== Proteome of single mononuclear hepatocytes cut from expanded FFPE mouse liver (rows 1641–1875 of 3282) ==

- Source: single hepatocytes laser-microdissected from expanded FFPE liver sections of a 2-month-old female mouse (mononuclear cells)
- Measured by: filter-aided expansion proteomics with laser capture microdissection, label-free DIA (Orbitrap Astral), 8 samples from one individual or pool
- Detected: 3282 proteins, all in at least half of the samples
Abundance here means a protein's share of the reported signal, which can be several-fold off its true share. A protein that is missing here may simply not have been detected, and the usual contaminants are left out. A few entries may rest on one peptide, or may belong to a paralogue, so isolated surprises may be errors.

{"symbol": "Cops3", "protein": "COP9 signalosome complex subunit 3", "abundance (ppm)": 68, "detected in": "6/8"}
{"symbol": "Rhot2", "protein": "Mitochondrial Rho GTPase 2", "abundance (ppm)": 68, "detected in": "7/8"}
{"symbol": "Snrpd1", "protein": "Small nuclear ribonucleoprotein Sm D1", "abundance (ppm)": 68, "detected in": "7/8"}
{"symbol": "Gmppb", "protein": "Mannose-1-phosphate guanylyltransferase catalytic subunit beta", "abundance (ppm)": 68, "detected in": "7/8"}
{"symbol": "Ctnnb1", "protein": "Catenin beta-1", "abundance (ppm)": 68, "detected in": "7/8"}
{"symbol": "Enpp1", "protein": "Ectonucleotide pyrophosphatase/phosphodiesterase family member 1", "abundance (ppm)": 68, "detected in": "6/8"}
{"symbol": "Coq7", "protein": "NADPH-dependent 3-demethoxyubiquinone 3-hydroxylase, mitochondrial", "abundance (ppm)": 67, "detected in": "7/8"}
{"symbol": "Gcsh", "protein": "Glycine cleavage system H protein, mitochondrial", "abundance (ppm)": 67, "detected in": "6/8"}
{"symbol": "Tjp2", "protein": "Tight junction protein 2", "abundance (ppm)": 67, "detected in": "7/8"}
{"symbol": "Top2b", "protein": "DNA topoisomerase 2-beta", "abundance (ppm)": 67, "detected in": "8/8"}
{"symbol": "Nup93", "protein": "Nuclear pore complex protein Nup93", "abundance (ppm)": 67, "detected in": "8/8"}
{"symbol": "Mug2", "protein": "Murinoglobulin-2", "abundance (ppm)": 67, "detected in": "7/8"}
{"symbol": "Plaa", "protein": "Phospholipase A-2-activating protein", "abundance (ppm)": 67, "detected in": "6/8"}
{"symbol": "Baiap2", "protein": "BAR/IMD domain-containing adapter protein 2", "abundance (ppm)": 67, "detected in": "7/8"}
{"symbol": "Cdc73", "protein": "Parafibromin", "abundance (ppm)": 67, "detected in": "6/8"}
{"symbol": "Rab21", "protein": "Ras-related protein Rab-21", "abundance (ppm)": 67, "detected in": "6/8"}
{"symbol": "Ppp2r2a", "protein": "Serine/threonine-protein phosphatase 2A 55 kDa regulatory subunit B alpha isoform", "abundance (ppm)": 67, "detected in": "8/8"}
{"symbol": "Hba", "protein": "Hemoglobin subunit alpha", "abundance (ppm)": 66, "detected in": "6/8"}
{"symbol": "Ptpa", "protein": "Serine/threonine-protein phosphatase 2A activator", "abundance (ppm)": 66, "detected in": "7/8"}
{"symbol": "Sphk2", "protein": "Sphingosine kinase 2", "abundance (ppm)": 66, "detected in": "7/8"}
{"symbol": "Scamp3", "protein": "Secretory carrier-associated membrane protein 3", "abundance (ppm)": 66, "detected in": "7/8"}
{"symbol": "Larp1", "protein": "La-related protein 1", "abundance (ppm)": 66, "detected in": "7/8"}
{"symbol": "Sepsecs", "protein": "O-phosphoseryl-tRNA(Sec) selenium transferase", "abundance (ppm)": 66, "detected in": "7/8"}
{"symbol": "Macrod1", "protein": "ADP-ribose glycohydrolase MACROD1", "abundance (ppm)": 66, "detected in": "7/8"}
{"symbol": "Vta1", "protein": "Vacuolar protein sorting-associated protein VTA1 homolog", "abundance (ppm)": 66, "detected in": "8/8"}
{"symbol": "Surf1", "protein": "Surfeit locus protein 1", "abundance (ppm)": 66, "detected in": "6/8"}
{"symbol": "Arl3", "protein": "ADP-ribosylation factor-like protein 3", "abundance (ppm)": 66, "detected in": "8/8"}
{"symbol": "Isoc2b", "protein": "Isochorismatase domain-containing protein 2B", "abundance (ppm)": 66, "detected in": "7/8"}
{"symbol": "Opa1", "protein": "Dynamin-like GTPase OPA1, mitochondrial", "abundance (ppm)": 66, "detected in": "8/8"}
{"symbol": "Creld2", "protein": "Protein disulfide isomerase Creld2", "abundance (ppm)": 65, "detected in": "7/8"}
{"symbol": "Anpep", "protein": "Aminopeptidase N", "abundance (ppm)": 65, "detected in": "7/8"}
{"symbol": "Clta", "protein": "Clathrin light chain A", "abundance (ppm)": 65, "detected in": "6/8"}
{"symbol": "Xpo1", "protein": "Exportin-1", "abundance (ppm)": 65, "detected in": "8/8"}
{"symbol": "Abhd11", "protein": "sn-1-specific diacylglycerol lipase ABHD11", "abundance (ppm)": 65, "detected in": "8/8"}
{"symbol": "Serpinb13", "protein": "Serpin B13", "abundance (ppm)": 65, "detected in": "8/8"}
{"symbol": "Grb14", "protein": "Growth factor receptor-bound protein 14", "abundance (ppm)": 65, "detected in": "6/8"}
{"symbol": "Prxl2a", "protein": "Peroxiredoxin-like 2A", "abundance (ppm)": 65, "detected in": "7/8"}
{"symbol": "Coro1b", "protein": "Coronin-1B", "abundance (ppm)": 65, "detected in": "8/8"}
{"symbol": "Tagln2", "protein": "Transgelin-2", "abundance (ppm)": 65, "detected in": "6/8"}
{"symbol": "Timm9", "protein": "Mitochondrial import inner membrane translocase subunit Tim9", "abundance (ppm)": 65, "detected in": "6/8"}
{"symbol": "Nsf", "protein": "Vesicle-fusing ATPase", "abundance (ppm)": 65, "detected in": "8/8"}
{"symbol": "Dvl2", "protein": "Segment polarity protein dishevelled homolog DVL-2", "abundance (ppm)": 65, "detected in": "7/8"}
{"symbol": "Plrg1", "protein": "Pleiotropic regulator 1", "abundance (ppm)": 65, "detected in": "7/8"}
{"symbol": "Ubr5", "protein": "E3 ubiquitin-protein ligase UBR5", "abundance (ppm)": 65, "detected in": "6/8"}
{"symbol": "Hpx", "protein": "Hemopexin", "abundance (ppm)": 65, "detected in": "8/8"}
{"symbol": "Fis1", "protein": "Mitochondrial fission 1 protein", "abundance (ppm)": 64, "detected in": "7/8"}
{"symbol": "Rpl39", "protein": "Large ribosomal subunit protein eL39", "abundance (ppm)": 64, "detected in": "7/8"}
{"symbol": "Cul4a", "protein": "Cullin-4A", "abundance (ppm)": 64, "detected in": "8/8"}
{"symbol": "Ptpn11", "protein": "Tyrosine-protein phosphatase non-receptor type 11", "abundance (ppm)": 64, "detected in": "7/8"}
{"symbol": "Hdhd5", "protein": "Haloacid dehalogenase-like hydrolase domain-containing 5", "abundance (ppm)": 64, "detected in": "6/8"}
{"symbol": "Idi1", "protein": "Isopentenyl-diphosphate Delta-isomerase 1", "abundance (ppm)": 64, "detected in": "7/8"}
{"symbol": "Dhtkd1", "protein": "2-oxoadipate dehydrogenase complex component E1", "abundance (ppm)": 64, "detected in": "7/8"}
{"symbol": "Slc29a1", "protein": "Equilibrative nucleoside transporter 1", "abundance (ppm)": 64, "detected in": "6/8"}
{"symbol": "Rabl3", "protein": "Rab-like protein 3", "abundance (ppm)": 64, "detected in": "4/8"}
{"symbol": "Esrp2", "protein": "Epithelial splicing regulatory protein 2", "abundance (ppm)": 64, "detected in": "7/8"}
{"symbol": "Eif2b5", "protein": "Translation initiation factor eIF2B subunit epsilon", "abundance (ppm)": 63, "detected in": "8/8"}
{"symbol": "Cutc", "protein": "Copper homeostasis protein cutC homolog", "abundance (ppm)": 63, "detected in": "7/8"}
{"symbol": "Aga", "protein": "N(4)-(beta-N-acetylglucosaminyl)-L-asparaginase", "abundance (ppm)": 63, "detected in": "4/8"}
{"symbol": "Nrdc", "protein": "Nardilysin", "abundance (ppm)": 63, "detected in": "8/8"}
{"symbol": "Rpia", "protein": "Ribose-5-phosphate isomerase", "abundance (ppm)": 63, "detected in": "7/8"}
{"symbol": "Rbm47", "protein": "RNA-binding protein 47", "abundance (ppm)": 63, "detected in": "6/8"}
{"symbol": "Fam98b", "protein": "Protein FAM98B", "abundance (ppm)": 63, "detected in": "7/8"}
{"symbol": "Psme4", "protein": "Proteasome activator complex subunit 4", "abundance (ppm)": 63, "detected in": "6/8"}
{"symbol": "Fau", "protein": "Ubiquitin-like FUBI-ribosomal protein eS30 fusion protein", "abundance (ppm)": 63, "detected in": "7/8"}
{"symbol": "Pdlim5", "protein": "PDZ and LIM domain protein 5", "abundance (ppm)": 63, "detected in": "8/8"}
{"symbol": "Cdk5rap3", "protein": "CDK5 regulatory subunit-associated protein 3", "abundance (ppm)": 63, "detected in": "8/8"}
{"symbol": "Capza1", "protein": "F-actin-capping protein subunit alpha-1", "abundance (ppm)": 63, "detected in": "7/8"}
{"symbol": "Ppm1b", "protein": "Protein phosphatase 1B", "abundance (ppm)": 62, "detected in": "7/8"}
{"symbol": "Mcur1", "protein": "Mitochondrial calcium uniporter regulator 1", "abundance (ppm)": 62, "detected in": "6/8"}
{"symbol": "Crkl", "protein": "Crk-like protein", "abundance (ppm)": 62, "detected in": "8/8"}
{"symbol": "Mmgt1", "protein": "ER membrane protein complex subunit 5", "abundance (ppm)": 62, "detected in": "6/8"}
{"symbol": "Lypla2", "protein": "Acyl-protein thioesterase 2", "abundance (ppm)": 62, "detected in": "7/8"}
{"symbol": "Cpne1", "protein": "Copine-1", "abundance (ppm)": 62, "detected in": "8/8"}
{"symbol": "Snx3", "protein": "Sorting nexin-3", "abundance (ppm)": 62, "detected in": "8/8"}
{"symbol": "Cuta", "protein": "Protein CutA", "abundance (ppm)": 62, "detected in": "7/8"}
{"symbol": "Sf3a3", "protein": "Splicing factor 3A subunit 3", "abundance (ppm)": 62, "detected in": "8/8"}
{"symbol": "Hcfc1", "protein": "Host cell factor 1", "abundance (ppm)": 62, "detected in": "8/8"}
{"symbol": "Znf207", "protein": "BUB3-interacting and GLEBS motif-containing protein ZNF207", "abundance (ppm)": 62, "detected in": "7/8"}
{"symbol": "Smc1a", "protein": "Structural maintenance of chromosomes protein 1A", "abundance (ppm)": 62, "detected in": "7/8"}
{"symbol": "Sgpl1", "protein": "Sphingosine-1-phosphate lyase 1", "abundance (ppm)": 62, "detected in": "8/8"}
{"symbol": "Cast", "protein": "Calpastatin", "abundance (ppm)": 62, "detected in": "6/8"}
{"symbol": "F2", "protein": "Prothrombin", "abundance (ppm)": 61, "detected in": "7/8"}
{"symbol": "Eif2b4", "protein": "Translation initiation factor eIF2B subunit delta", "abundance (ppm)": 61, "detected in": "8/8"}
{"symbol": "Faf2", "protein": "FAS-associated factor 2", "abundance (ppm)": 61, "detected in": "6/8"}
{"symbol": "Steap4", "protein": "Metalloreductase STEAP4", "abundance (ppm)": 61, "detected in": "6/8"}
{"symbol": "Nfu1", "protein": "NFU1 iron-sulfur cluster scaffold homolog, mitochondrial", "abundance (ppm)": 61, "detected in": "8/8"}
{"symbol": "Dctn2", "protein": "Dynactin subunit 2", "abundance (ppm)": 61, "detected in": "6/8"}
{"symbol": "Rcc1", "protein": "Regulator of chromosome condensation", "abundance (ppm)": 61, "detected in": "8/8"}
{"symbol": "Pepd", "protein": "Xaa-Pro dipeptidase", "abundance (ppm)": 61, "detected in": "8/8"}
{"symbol": "Rpusd3", "protein": "Mitochondrial mRNA pseudouridine synthase Rpusd3", "abundance (ppm)": 61, "detected in": "6/8"}
{"symbol": "Prkca", "protein": "Protein kinase C alpha type", "abundance (ppm)": 61, "detected in": "6/8"}
{"symbol": "Rbpms2", "protein": "RNA-binding protein with multiple splicing 2", "abundance (ppm)": 61, "detected in": "6/8"}
{"symbol": "Lgalsl", "protein": "Galectin-related protein", "abundance (ppm)": 61, "detected in": "7/8"}
{"symbol": "Emc8", "protein": "ER membrane protein complex subunit 8", "abundance (ppm)": 61, "detected in": "8/8"}
{"symbol": "Asgr2", "protein": "Asialoglycoprotein receptor 2", "abundance (ppm)": 61, "detected in": "7/8"}
{"symbol": "Tmx1", "protein": "Thioredoxin-related transmembrane protein 1", "abundance (ppm)": 61, "detected in": "6/8"}
{"symbol": "Sirt3", "protein": "NAD-dependent protein deacetylase sirtuin-3", "abundance (ppm)": 61, "detected in": "6/8"}
{"symbol": "Vat1", "protein": "Synaptic vesicle membrane protein VAT-1 homolog", "abundance (ppm)": 61, "detected in": "6/8"}
{"symbol": "Ap3b1", "protein": "AP-3 complex subunit beta-1", "abundance (ppm)": 60, "detected in": "8/8"}
{"symbol": "Ccar2", "protein": "Cell cycle and apoptosis regulator protein 2", "abundance (ppm)": 60, "detected in": "8/8"}
{"symbol": "Hspa4l", "protein": "Heat shock 70 kDa protein 4L", "abundance (ppm)": 60, "detected in": "6/8"}
{"symbol": "Fbxo3", "protein": "F-box only protein 3", "abundance (ppm)": 60, "detected in": "6/8"}
{"symbol": "Strap", "protein": "Serine-threonine kinase receptor-associated protein", "abundance (ppm)": 60, "detected in": "7/8"}
{"symbol": "Ecm1", "protein": "Extracellular matrix protein 1", "abundance (ppm)": 60, "detected in": "8/8"}
{"symbol": "Sdf2l1", "protein": "Stromal cell-derived factor 2-like protein 1", "abundance (ppm)": 60, "detected in": "7/8"}
{"symbol": "Cdc5l", "protein": "Cell division cycle 5-like protein", "abundance (ppm)": 60, "detected in": "8/8"}
{"symbol": "Dhrs7b", "protein": "Dehydrogenase/reductase SDR family member 7B", "abundance (ppm)": 60, "detected in": "7/8"}
{"symbol": "Ssrp1", "protein": "FACT complex subunit SSRP1", "abundance (ppm)": 60, "detected in": "7/8"}
{"symbol": "Ddx3y", "protein": "ATP-dependent RNA helicase DDX3Y", "abundance (ppm)": 60, "detected in": "6/8"}
{"symbol": "Clptm1", "protein": "Putative lipid scramblase CLPTM1", "abundance (ppm)": 60, "detected in": "7/8"}
{"symbol": "Rpl37", "protein": "Large ribosomal subunit protein eL37", "abundance (ppm)": 60, "detected in": "6/8"}
{"symbol": "Snw1", "protein": "SNW domain-containing protein 1", "abundance (ppm)": 60, "detected in": "8/8"}
{"symbol": "Anxa10", "protein": "Annexin A10", "abundance (ppm)": 60, "detected in": "4/8"}
{"symbol": "Msn", "protein": "Moesin", "abundance (ppm)": 60, "detected in": "7/8"}
{"symbol": "Cfh", "protein": "Complement factor H", "abundance (ppm)": 60, "detected in": "7/8"}
{"symbol": "Efhd2", "protein": "EF-hand domain-containing protein D2", "abundance (ppm)": 60, "detected in": "7/8"}
{"symbol": "Mrpl58", "protein": "Large ribosomal subunit protein mL62", "abundance (ppm)": 60, "detected in": "7/8"}
{"symbol": "Tapt1", "protein": "Transmembrane anterior posterior transformation protein 1", "abundance (ppm)": 59, "detected in": "8/8"}
{"symbol": "Fam210a", "protein": "Protein FAM210A", "abundance (ppm)": 59, "detected in": "6/8"}
{"symbol": "Snrpc", "protein": "U1 small nuclear ribonucleoprotein C", "abundance (ppm)": 59, "detected in": "7/8"}
{"symbol": "Arglu1", "protein": "Arginine and glutamate-rich protein 1", "abundance (ppm)": 59, "detected in": "7/8"}
{"symbol": "Mtfp1", "protein": "Mitochondrial fission process protein 1", "abundance (ppm)": 59, "detected in": "7/8"}
{"symbol": "Thrap3", "protein": "Thyroid hormone receptor-associated protein 3", "abundance (ppm)": 59, "detected in": "7/8"}
{"symbol": "Mylk", "protein": "Myosin light chain kinase, smooth muscle", "abundance (ppm)": 59, "detected in": "7/8"}
{"symbol": "Ssbp1", "protein": "Single-stranded DNA-binding protein, mitochondrial", "abundance (ppm)": 59, "detected in": "7/8"}
{"symbol": "Ctsh", "protein": "Pro-cathepsin H", "abundance (ppm)": 58, "detected in": "7/8"}
{"symbol": "Tango2", "protein": "Transport and Golgi organization 2 homolog", "abundance (ppm)": 58, "detected in": "6/8"}
{"symbol": "Atad1", "protein": "Outer mitochondrial transmembrane helix translocase", "abundance (ppm)": 58, "detected in": "7/8"}
{"symbol": "Mrps23", "protein": "Small ribosomal subunit protein mS23", "abundance (ppm)": 58, "detected in": "7/8"}
{"symbol": "Commd3", "protein": "COMM domain-containing protein 3", "abundance (ppm)": 58, "detected in": "7/8"}
{"symbol": "Pof1b", "protein": "Protein POF1B", "abundance (ppm)": 58, "detected in": "5/8"}
{"symbol": "Lyplal1", "protein": "Lysophospholipase-like protein 1", "abundance (ppm)": 58, "detected in": "6/8"}
{"symbol": "Pcyt1a", "protein": "Choline-phosphate cytidylyltransferase A", "abundance (ppm)": 58, "detected in": "7/8"}
{"symbol": "Tcea1", "protein": "Transcription elongation factor A protein 1", "abundance (ppm)": 58, "detected in": "6/8"}
{"symbol": "Mtch1", "protein": "Mitochondrial carrier homolog 1", "abundance (ppm)": 58, "detected in": "6/8"}
{"symbol": "Prrc1", "protein": "Protein PRRC1", "abundance (ppm)": 58, "detected in": "8/8"}
{"symbol": "Sdhc", "protein": "Succinate dehydrogenase cytochrome b560 subunit, mitochondrial", "abundance (ppm)": 58, "detected in": "7/8"}
{"symbol": "Clint1", "protein": "Clathrin interactor 1", "abundance (ppm)": 58, "detected in": "8/8"}
{"symbol": "Sf3b6", "protein": "Splicing factor 3B subunit 6", "abundance (ppm)": 58, "detected in": "7/8"}
{"symbol": "Micos13", "protein": "MICOS complex subunit MIC13", "abundance (ppm)": 58, "detected in": "8/8"}
{"symbol": "Alcam", "protein": "CD166 antigen", "abundance (ppm)": 58, "detected in": "6/8"}
{"symbol": "Slc25a16", "protein": "Solute carrier family 25 member 16", "abundance (ppm)": 57, "detected in": "6/8"}
{"symbol": "Mrps22", "protein": "Small ribosomal subunit protein mS22", "abundance (ppm)": 57, "detected in": "7/8"}
{"symbol": "Larp4b", "protein": "La-related protein 4B", "abundance (ppm)": 57, "detected in": "7/8"}
{"symbol": "Fads2", "protein": "Acyl-CoA 6-desaturase", "abundance (ppm)": 57, "detected in": "8/8"}
{"symbol": "Dtymk", "protein": "Thymidylate kinase", "abundance (ppm)": 57, "detected in": "6/8"}
{"symbol": "Araf", "protein": "Serine/threonine-protein kinase A-Raf", "abundance (ppm)": 57, "detected in": "7/8"}
{"symbol": "Tmem135", "protein": "Transmembrane protein 135", "abundance (ppm)": 57, "detected in": "5/8"}
{"symbol": "Wdr43", "protein": "WD repeat-containing protein 43", "abundance (ppm)": 57, "detected in": "5/8"}
{"symbol": "Atxn2", "protein": "Ataxin-2", "abundance (ppm)": 57, "detected in": "6/8"}
{"symbol": "Lrrc47", "protein": "Leucine-rich repeat-containing protein 47", "abundance (ppm)": 57, "detected in": "7/8"}
{"symbol": "Gstm5", "protein": "Glutathione S-transferase Mu 5", "abundance (ppm)": 57, "detected in": "7/8"}
{"symbol": "Sar1a", "protein": "Small COPII coat GTPase SAR1A", "abundance (ppm)": 57, "detected in": "6/8"}
{"symbol": "Kras", "protein": "GTPase KRas", "abundance (ppm)": 57, "detected in": "6/8"}
{"symbol": "Hnrnpll", "protein": "Heterogeneous nuclear ribonucleoprotein L-like", "abundance (ppm)": 57, "detected in": "8/8"}
{"symbol": "Hras", "protein": "GTPase HRas", "abundance (ppm)": 57, "detected in": "7/8"}
{"symbol": "Snx5", "protein": "Sorting nexin-5", "abundance (ppm)": 57, "detected in": "7/8"}
{"symbol": "C2cd2", "protein": "C2 domain-containing protein 2", "abundance (ppm)": 57, "detected in": "6/8"}
{"symbol": "Timm8b", "protein": "Mitochondrial import inner membrane translocase subunit Tim8 B", "abundance (ppm)": 57, "detected in": "8/8"}
{"symbol": "Pex6", "protein": "Peroxisomal ATPase PEX6", "abundance (ppm)": 57, "detected in": "7/8"}
{"symbol": "Nsun2", "protein": "RNA cytosine C(5)-methyltransferase NSUN2", "abundance (ppm)": 56, "detected in": "6/8"}
{"symbol": "Bag3", "protein": "BAG family molecular chaperone regulator 3", "abundance (ppm)": 56, "detected in": "7/8"}
{"symbol": "Rgl3", "protein": "Ral guanine nucleotide dissociation stimulator-like 3", "abundance (ppm)": 56, "detected in": "5/8"}
{"symbol": "Cad", "protein": "Multifunctional protein CAD", "abundance (ppm)": 56, "detected in": "8/8"}
{"symbol": "Mrpl39", "protein": "Large ribosomal subunit protein mL39", "abundance (ppm)": 56, "detected in": "6/8"}
{"symbol": "Epb41", "protein": "Protein 4.1", "abundance (ppm)": 56, "detected in": "7/8"}
{"symbol": "Prrc2c", "protein": "Protein PRRC2C", "abundance (ppm)": 56, "detected in": "7/8"}
{"symbol": "Elovl2", "protein": "Very long chain fatty acid elongase 2", "abundance (ppm)": 56, "detected in": "8/8"}
{"symbol": "Stat3", "protein": "Signal transducer and activator of transcription 3", "abundance (ppm)": 56, "detected in": "7/8"}
{"symbol": "Cul3", "protein": "Cullin-3", "abundance (ppm)": 56, "detected in": "8/8"}
{"symbol": "Mmab", "protein": "Corrinoid adenosyltransferase MMAB", "abundance (ppm)": 56, "detected in": "6/8"}
{"symbol": "Pcbd2", "protein": "Pterin-4-alpha-carbinolamine dehydratase 2", "abundance (ppm)": 56, "detected in": "5/8"}
{"symbol": "Prkacb", "protein": "cAMP-dependent protein kinase catalytic subunit beta", "abundance (ppm)": 56, "detected in": "7/8"}
{"symbol": "Alg5", "protein": "Dolichyl-phosphate beta-glucosyltransferase", "abundance (ppm)": 56, "detected in": "6/8"}
{"symbol": "Gch1", "protein": "GTP cyclohydrolase 1", "abundance (ppm)": 56, "detected in": "7/8"}
{"symbol": "Nudcd2", "protein": "NudC domain-containing protein 2", "abundance (ppm)": 55, "detected in": "7/8"}
{"symbol": "Pitpnb", "protein": "Phosphatidylinositol transfer protein beta isoform", "abundance (ppm)": 55, "detected in": "8/8"}
{"symbol": "Tm9sf2", "protein": "Transmembrane 9 superfamily member 2", "abundance (ppm)": 55, "detected in": "6/8"}
{"symbol": "Ca14", "protein": "Carbonic anhydrase 14", "abundance (ppm)": 55, "detected in": "6/8"}
{"symbol": "Pigr", "protein": "Polymeric immunoglobulin receptor", "abundance (ppm)": 55, "detected in": "8/8"}
{"symbol": "Tor1a", "protein": "Torsin-1A", "abundance (ppm)": 55, "detected in": "7/8"}
{"symbol": "Pym1", "protein": "Partner of Y14 and mago", "abundance (ppm)": 55, "detected in": "6/8"}
{"symbol": "Man1a1", "protein": "Mannosyl-oligosaccharide 1,2-alpha-mannosidase IA", "abundance (ppm)": 55, "detected in": "7/8"}
{"symbol": "Mrps2", "protein": "Small ribosomal subunit protein uS2m", "abundance (ppm)": 55, "detected in": "7/8"}
{"symbol": "Aimp1", "protein": "Aminoacyl tRNA synthase complex-interacting multifunctional protein 1", "abundance (ppm)": 55, "detected in": "6/8"}
{"symbol": "Rhoa", "protein": "Transforming protein RhoA", "abundance (ppm)": 55, "detected in": "6/8"}
{"symbol": "Fuca1", "protein": "Tissue alpha-L-fucosidase", "abundance (ppm)": 55, "detected in": "6/8"}
{"symbol": "Cyp2f2", "protein": "Cytochrome P450 2F2", "abundance (ppm)": 55, "detected in": "4/8"}
{"symbol": "Cdc37", "protein": "Hsp90 co-chaperone Cdc37", "abundance (ppm)": 55, "detected in": "6/8"}
{"symbol": "Mta2", "protein": "Metastasis-associated protein MTA2", "abundance (ppm)": 55, "detected in": "7/8"}
{"symbol": "Nat10", "protein": "RNA cytidine acetyltransferase", "abundance (ppm)": 55, "detected in": "7/8"}
{"symbol": "Dhrs3", "protein": "Short-chain dehydrogenase/reductase 3", "abundance (ppm)": 55, "detected in": "7/8"}
{"symbol": "Mocs2", "protein": "Molybdopterin synthase catalytic subunit", "abundance (ppm)": 55, "detected in": "6/8"}
{"symbol": "Coa7", "protein": "Cytochrome c oxidase assembly factor 7", "abundance (ppm)": 55, "detected in": "6/8"}
{"symbol": "Xrn2", "protein": "5'-3' exoribonuclease 2", "abundance (ppm)": 54, "detected in": "7/8"}
{"symbol": "Dusp23", "protein": "Dual specificity protein phosphatase 23", "abundance (ppm)": 54, "detected in": "8/8"}
{"symbol": "Nme3", "protein": "Nucleoside diphosphate kinase 3", "abundance (ppm)": 54, "detected in": "7/8"}
{"symbol": "Gatd1", "protein": "Glutamine amidotransferase-like class 1 domain-containing protein 1", "abundance (ppm)": 54, "detected in": "5/8"}
{"symbol": "Npc2", "protein": "NPC intracellular cholesterol transporter 2", "abundance (ppm)": 54, "detected in": "5/8"}
{"symbol": "Atp6v1h", "protein": "V-type proton ATPase subunit H", "abundance (ppm)": 54, "detected in": "7/8"}
{"symbol": "Sap18", "protein": "Histone deacetylase complex subunit SAP18", "abundance (ppm)": 54, "detected in": "7/8"}
{"symbol": "Mindy1", "protein": "Ubiquitin carboxyl-terminal hydrolase MINDY-1", "abundance (ppm)": 54, "detected in": "6/8"}
{"symbol": "Ppp4c", "protein": "Serine/threonine-protein phosphatase 4 catalytic subunit", "abundance (ppm)": 54, "detected in": "7/8"}
{"symbol": "Ppl", "protein": "Periplakin", "abundance (ppm)": 54, "detected in": "5/8"}
{"symbol": "Pdk1", "protein": "[Pyruvate dehydrogenase (acetyl-transferring)] kinase isozyme 1, mitochondrial", "abundance (ppm)": 54, "detected in": "7/8"}
{"symbol": "Hsd17b13", "protein": "17-beta-hydroxysteroid dehydrogenase 13", "abundance (ppm)": 54, "detected in": "4/8"}
{"symbol": "Xrcc5", "protein": "X-ray repair cross-complementing protein 5", "abundance (ppm)": 54, "detected in": "7/8"}
{"symbol": "Gpcpd1", "protein": "Glycerophosphocholine phosphodiesterase GPCPD1", "abundance (ppm)": 54, "detected in": "6/8"}
{"symbol": "Coq3", "protein": "Ubiquinone biosynthesis O-methyltransferase, mitochondrial", "abundance (ppm)": 54, "detected in": "6/8"}
{"symbol": "Ca8", "protein": "Carbonic anhydrase-related protein", "abundance (ppm)": 53, "detected in": "6/8"}
{"symbol": "Impa2", "protein": "Inositol monophosphatase 2", "abundance (ppm)": 53, "detected in": "6/8"}
{"symbol": "Atp13a1", "protein": "Endoplasmic reticulum transmembrane helix translocase", "abundance (ppm)": 53, "detected in": "6/8"}
{"symbol": "Capn2", "protein": "Calpain-2 catalytic subunit", "abundance (ppm)": 53, "detected in": "7/8"}
{"symbol": "Rad23a", "protein": "UV excision repair protein RAD23 homolog A", "abundance (ppm)": 53, "detected in": "6/8"}
{"symbol": "Cab39", "protein": "Calcium-binding protein 39", "abundance (ppm)": 53, "detected in": "8/8"}
{"symbol": "Dpp7", "protein": "Dipeptidyl peptidase 2", "abundance (ppm)": 53, "detected in": "6/8"}
{"symbol": "Prkag1", "protein": "5'-AMP-activated protein kinase subunit gamma-1", "abundance (ppm)": 53, "detected in": "7/8"}
{"symbol": "Sel1l", "protein": "Protein sel-1 homolog 1", "abundance (ppm)": 53, "detected in": "6/8"}
{"symbol": "Acsl4", "protein": "Long-chain-fatty-acid--CoA ligase 4", "abundance (ppm)": 53, "detected in": "7/8"}
{"symbol": "Dnajb6", "protein": "DnaJ homolog subfamily B member 6", "abundance (ppm)": 53, "detected in": "7/8"}
{"symbol": "Dlg1", "protein": "Disks large homolog 1", "abundance (ppm)": 53, "detected in": "7/8"}
{"symbol": "Chmp4b", "protein": "Charged multivesicular body protein 4b", "abundance (ppm)": 53, "detected in": "7/8"}
{"symbol": "Ilf2", "protein": "Interleukin enhancer-binding factor 2", "abundance (ppm)": 53, "detected in": "8/8"}
{"symbol": "Nln", "protein": "Neurolysin, mitochondrial", "abundance (ppm)": 53, "detected in": "7/8"}
{"symbol": "Acnat1", "protein": "Acyl-coenzyme A amino acid N-acyltransferase 1", "abundance (ppm)": 52, "detected in": "7/8"}
{"symbol": "Ppp3ca", "protein": "Protein phosphatase 3 catalytic subunit alpha", "abundance (ppm)": 52, "detected in": "7/8"}
{"symbol": "Cgn", "protein": "Cingulin", "abundance (ppm)": 52, "detected in": "7/8"}
{"symbol": "Cyp2b10", "protein": "Cytochrome P450 2B10", "abundance (ppm)": 52, "detected in": "5/8"}
{"symbol": "Aldoc", "protein": "Fructose-bisphosphate aldolase C", "abundance (ppm)": 52, "detected in": "6/8"}
{"symbol": "Ero1a", "protein": "ERO1-like protein alpha", "abundance (ppm)": 52, "detected in": "7/8"}
{"symbol": "Bnip1", "protein": "Vesicle transport protein SEC20", "abundance (ppm)": 52, "detected in": "7/8"}
{"symbol": "Eloc", "protein": "Elongin-C", "abundance (ppm)": 52, "detected in": "6/8"}
{"symbol": "Ufsp2", "protein": "Ufm1-specific protease 2", "abundance (ppm)": 52, "detected in": "8/8"}
{"symbol": "Srsf4", "protein": "Serine/arginine-rich splicing factor 4", "abundance (ppm)": 52, "detected in": "8/8"}
{"symbol": "Mocos", "protein": "Molybdenum cofactor sulfurase", "abundance (ppm)": 52, "detected in": "7/8"}